CG8331 Receptor expression-enhancing protein in Drosophila melanogaster

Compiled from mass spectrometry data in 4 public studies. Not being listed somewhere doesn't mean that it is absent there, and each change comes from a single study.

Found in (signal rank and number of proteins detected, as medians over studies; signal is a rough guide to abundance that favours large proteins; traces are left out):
• male accessory gland; rank 470 of 1500 (1 study)
• midgut; rank 770 of 2400 (1 study)
• head; rank 1700 of 5300 (1 study)
• female reproductive tract; rank 1000 of 1700 (1 study)

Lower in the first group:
• midguts of w1118 Drosophila melanogaster animals | 0 h RPF vs -4 h RPF | 1.6x (n=4)

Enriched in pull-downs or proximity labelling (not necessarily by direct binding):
• NeutrAvidin pull-downs of biotinylated proteins from fat body of Drosophila melanogaster larvae 6 h after wing imaginal disc ablation | cytosolic V5-TurboID vs lacZ without TurboID | quantified only in cytosolic V5-TurboID (n=3)
• NeutrAvidin pull-downs of biotinylated proteins from fat body of Drosophila melanogaster larvae 0 h after wing imaginal disc ablation | cytosolic V5-TurboID vs lacZ without TurboID | quantified only in cytosolic V5-TurboID (n=3)
• NeutrAvidin pull-downs of biotinylated proteins from fat body of non-ablated Drosophila melanogaster larvae, sampled at the 0 h time point | Golgi Mgat2-TurboID vs lacZ without TurboID | quantified only in Golgi Mgat2-TurboID (n=3)
• NeutrAvidin pull-downs of biotinylated proteins from fat body of non-ablated Drosophila melanogaster larvae, sampled at the 0 h time point | cytosolic V5-TurboID vs lacZ without TurboID | quantified only in cytosolic V5-TurboID (n=3)
• NeutrAvidin pull-downs of biotinylated proteins from fat body of non-ablated Drosophila melanogaster larvae, sampled at the 6 h time point | Golgi Mgat2-TurboID vs lacZ without TurboID | 7.9x (n=3)